**Rattus norvegicus Cyp4f6 (Cytochrome P450 4F6)**

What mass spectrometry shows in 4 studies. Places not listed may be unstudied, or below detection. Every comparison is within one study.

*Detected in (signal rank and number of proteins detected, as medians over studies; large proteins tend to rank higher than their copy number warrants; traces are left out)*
- liver | #2000 of 3800 (2 studies, 1700 to 2200)

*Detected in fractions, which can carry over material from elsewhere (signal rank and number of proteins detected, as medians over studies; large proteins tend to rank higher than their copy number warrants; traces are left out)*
- liver, microsomes | #690 of 5400 (1 study)

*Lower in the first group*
- angiotumoroids of primary rat breast tumor cells co-cultured with adipose-derived microvascular fragments in low-attachment culture vs spheroids of primary rat breast tumor cells grown in low-attachment culture; angiotumoroid (tumor cells plus microvascular fragments) vs tumor cell spheroid: 3.3x (n=4)